== mvk Mevalonate kinase, Danio rerio ==

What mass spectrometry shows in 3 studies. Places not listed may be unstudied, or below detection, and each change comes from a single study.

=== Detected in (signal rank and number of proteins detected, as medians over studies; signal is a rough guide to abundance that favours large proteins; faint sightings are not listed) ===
* PAC2 cells	#2200 of 6400 (1 study)
* sperm	#2700 of 4700 (1 study)
* liver	#3400 of 5200 (1 study)

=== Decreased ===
* day 14 (stationary phase) vs day 8 (exponential phase) — zebrafish PAC2 embryonic cell line cultured cells — 1.7× (n=4)
* day 28 (late stationary phase) vs day 4 (early exponential phase) — zebrafish PAC2 embryonic cell line cultured cells — 3.1× (n=3)
* day 18 (early stationary phase) vs day 7 (mid-exponential phase) — zebrafish PAC2 embryonic cell line cultured cells — 1.8× (n=3)